## RPA1 – Replication protein A subunit in Equus caballus

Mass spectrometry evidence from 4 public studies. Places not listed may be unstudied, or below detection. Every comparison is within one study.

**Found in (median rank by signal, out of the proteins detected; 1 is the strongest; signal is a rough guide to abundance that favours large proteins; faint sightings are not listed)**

articular cartilage [no. 1200 of 3000 (1 study)]
superficial digital flexor tendon [no. 1600 of 4600 (1 study)]
common digital extensor tendon [no. 1500 of 3800 (1 study)]
deep digital flexor tendon [no. 1600 of 3900 (1 study)]
right ventricle [no. 2300 of 4600 (1 study)]
left atrium [no. 2300 of 4500 (1 study)]
myofibroblasts [no. 1900 of 3200 (1 study)]
right atrium [no. 2400 of 4800 (1 study)]
left ventricle [no. 2500 of 4500 (1 study)]